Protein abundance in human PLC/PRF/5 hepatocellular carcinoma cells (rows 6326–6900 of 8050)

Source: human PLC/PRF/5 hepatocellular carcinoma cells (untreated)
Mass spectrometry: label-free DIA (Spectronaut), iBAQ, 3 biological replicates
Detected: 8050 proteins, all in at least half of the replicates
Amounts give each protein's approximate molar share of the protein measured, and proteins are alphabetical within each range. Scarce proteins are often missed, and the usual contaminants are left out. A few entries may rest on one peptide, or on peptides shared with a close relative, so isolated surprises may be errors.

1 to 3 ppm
ABHD15
ABITRAM
ACVR1
ADAT2
ADAT3
AFG1L
AFMID
AGAP1
AGAP3
AGGF1
AGO3
ALKBH1
AMMECR1
ANK2
ANKRD13A
ANKRD27
ANKRD54
ANXA8
AP5Z1
APEX2
ARHGAP10
ARHGEF18
ARHGEF35
ARHGEF5
ARL14EP
ARMCX1
ASB3
ATAT1
ATF6
ATF7
ATF7IP
ATG2B
ATG4A
ATP8B1
AZI2
BAK1
BCL7B
BCL7C
BEND3
BICD1
BIRC2
BLTP3A
BTBD2
C3orf38
C9orf50
CACUL1
CAMKK2
CAMSAP1
CAPN5
CASP2
CBLB
CCDC102A
CCDC117
CCDC186
CCM2
CCNL2
CD70
CDC25C
CDC37L1
CDC7
CDCA2
CDR2
CENPB
CEP85
CFAP47
CHD7
CHST13
CIAO3
CIC
CKAP2L
CKMT1A
CMIP
CMTM7
CNTNAP1
COL12A1
COX16
CPNE2
CPQ
CREB3L3
CRELD1
CTBS
CTNNA2
CUL7
CYREN
DAB2
DACT2
DCAF10
DDX19B
DGAT1
DHX32
DIP2A
DIS3L
DMXL2
DNAJC14
DNAL1
DNM3
DTD2
DYNC2LI1
EDRF1
EFNB1
EIF2AK3
ENTPD6
ENTREP1
EPM2A
EPN3
ETNPPL
F7
FAM168A
FAM184A
FAM193A
FAM83G
FARS2
FBRS
FBXW11
FCSK
FDX2
FEM1B
FGL1
FHIP1B
FKBPL
FLRT3
FOXA3
FOXO1
FRS2
GEN1
GID4
GKAP1
GNA12
GOLT1A
GRIA3
GRPEL2
GTPBP2
GTSE1
GYG2
HEATR5A
HELZ2
HEXIM2
HIVEP3
HJURP
HOOK2
HSPA12B
HYCC1
ICA1
IFNGR1
IFT122
IFT57
IGF2
IL1RAP
INPP4A
INPP5K
INTS12
IPO13
ISCA2
ITFG2
ITGA6
ITGB1BP1
ITPKA
KCTD10
KCTD15
KIAA0930
KIAA1217
KIF20B
KPTN
KRIT1
LAPTM4A
LCK
LDB1
LDLRAP1
LGR4
LGSN
LIAT1
LIN9
LINC02877
LIX1L
LMBRD1
LOXL4
LRRC8E
LRRK2
MACROH2A2
MAGEA12
MAP1B
MAP3K4
MAP4K2
MARK1
MAU2
MAZ
MB21D2
MCM10
MCUR1
MEA1
MED14
METTL17
MGAT4A
MGAT4B
MIB2
MICA
MICAL2
MICB
MINK1
MMAA
MMP24OS
MPDZ
MT-ND5
MTF2
MTFR1L
MTFR2
MTNAP1
MTRF1
MUC19
NAA38
NARF
NATD1
NBEAL2
NBR1
NCAPH2
NCOA2
NCOR1
NDRG4
NDST1
NDUFAF8
NEBL
NFYB
NGEF
NMRK1
NOL3
NOS1AP
NPHP3
NR2F2
NSD2
NSUN6
NTAN1
NUDT22
OAF
OBI1
OGFRL1
OPHN1
ORM1
OXNAD1
PAAT
PABPC5
PBRM1
PCNT
PDE3B
PEX7
PHAF1
PHF1
PHRF1
PI4K2B
PI4KB
PIBF1
PIK3C2B
PIK3CB
PJA2
PKD2
PKMYT1
PLCH1
PLEKHA7
PLEKHO2
PLPP6
PODXL
POGK
POLR1H
POP5
POSTN
PPBP
PRKCZ
PRKY
PSMC3IP
PTEN
PTPN3
PTPRA
PTPRG
PTPRJ
PUSL1
QSOX1
R3HCC1L
R3HDM1
RAD17
RAD9A
RALGAPA1
RASA3
RBKS
RECQL5
RFX5
RFXANK
RGL2
RGP1
RHBDD1
RHOD
RMDN2
RMI2
RNF220
RPS4Y1
RREB1
RUSC1
SATB2
SCNM1
SDHAF1
SEC16B
SELENOK
SEMA4C
SENP1
SEPTIN1
SESN2
SFXN5
SGCE
SGK3
SGO2
SH3BP5L
SKA1
SLC16A2
SLC25A16
SLC25A26
SLC25A29
SLC25A30
SLC29A3
SLC30A5
SLC35A3
SLC35C1
SLC46A1
SLC9A1
SLIT1
SMAD5
SMC6
SMPDL3A
SMUG1
SNX14
SNX21
SPDL1
SPEN
SPICE1
SPINDOC
SSTR2
SSX2IP
ST3GAL6
STIM2
STK25
SUPT20H
TAB3
TAF1
TAF1C
TAF5L
TAOK2
TBCK
TCF20
TCF7L2
TEX15
TEX2
TFE3
TGFBR1
TGIF2LX
THBS2
TIMP1
TLE5
TLK2
TMEM184C
TMEM222
TOP1MT
TOP3A
TOPBP1
TP53I11
TPCN2
TRAF6
TRIO
TRIT1
TRO
TRPM4
TSC22D2
TSPAN14
TSPAN7
TTC33
TUBE1
TUBGCP6
TUFT1
TUT1
TUT4
TYSND1
TYW1
UBAC1
UBE2E2
UBE2J2
UBP1
UBR3
UGCG
UNC93B1
USF2
VEZT
VPS37B
VSIG10L
VWA5B2
WDR54
WIPF3
WIPI2
XRCC3
ZBTB10
ZBTB7A
ZCCHC3
ZDHHC12
ZFAND3
ZFC3H1
ZFYVE1
ZKSCAN1
ZNF143
ZNF217
ZNF219
ZNF362
ZNF512B
ZNF687
ZNF768
ZNFX1
ZNG1B
ZZEF1

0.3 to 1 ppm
ABCC3
ADGRG6
ALDH1L2
AMOTL1
AP5B1
AP5M1
ARHGAP26
ATAD2B
ATR
BARD1
BCAS3
BIRC3
C3orf33
C4A
CABIN1
CADM4
CAMK2B
CCDC174
CCDC8
CCDC9B
CCND1
CCSER1
CD47
CD9
CD99
CELF2
CEP250
CLASRP
CLIC6
CLK2
CNNM2
CNNM4
COCH
CYP1B1
D2HGDH
DENND6A
DNAJC30
DOCK6
DSG2
EAPP
EDIL3
EPN2
ESCO2
EXTL3
FAM120C
FAM221A
FBXO11
FBXO28
FILIP1
FPGS
FSD1
GPBP1
HELZ
HIRA
HOXC8
IFIH1
INPP5A
JUN
KCNIP4
KDM4A
KLF3
LARP1B
LIPT2
LPIN3
LRR1
LSM11
LUM
LYSMD3
MADD
MAGED4
MAN2A2
MAPK7
MCRS1
MED10
MFSD1
MICAL3
MYCBP2
MZT2A
N4BP2
NBEAL1
NCKAP5L
NCOR2
NFIC
NIBAN1
NR2C1
NR4A2
NUDT18
OGG1
OMA1
PDSS1
PECAM1
PENK
PEX10
PEX19
PFKFB4
PIAS2
PICK1
PLD2
PLEKHF1
PMS2P11
PNPLA5
PNPLA8
PPM1L
PPP1R13B
PRKAB2
PRKD3
PRR12
PSRC1
PYGM
RAD54B
RAI1
RANGRF
RAPGEF6
RASA2
RASSF4
RBCK1
RBFA
RBM41
RC3H1
RFFL
RNF115
RNF187
RNF31
RNF4
RPL10L
SALL4
SASS6
SCOC
SECISBP2L
SETX
SGK2
SH3BP4
SHROOM1
SLC15A4
SLC49A4
SLITRK4
SMPDL3B
SPHK2
SRF
SSH1
STX11
SYNE2
TBC1D2
TBC1D20
TBC1D7
TFPT
THAP12
TMEM102
TMEM141
TRDMT1
TRIM31
TSKU
TTC7A
TTF1
TXNIP
TXNL4B
UNK
WASF3
WDTC1
XPR1
ZFTRAF1
ZNF277
ZNF592